Drosophila melanogaster Cdk7 Cyclin-dependent kinase 7 [Q24216]

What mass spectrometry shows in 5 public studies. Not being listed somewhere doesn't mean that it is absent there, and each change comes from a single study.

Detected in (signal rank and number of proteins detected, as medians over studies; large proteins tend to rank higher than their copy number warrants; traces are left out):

S2R+ cells  no. 1900 of 4200 (1 study)
larva  no. 2900 of 5000 (1 study)
prepupa  no. 3400 of 6900 (1 study)

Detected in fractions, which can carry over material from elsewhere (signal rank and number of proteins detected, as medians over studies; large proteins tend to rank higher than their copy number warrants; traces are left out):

embryo, nucleus  no. 710 of 3600 (1 study)
S2 cells, lipid droplets  no. 1200 of 4100 (1 study)

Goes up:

dissected guts of adult male Drosophila melanogaster | P. entomophila infection (16 h) vs uninfected | 2.8-fold (n=5)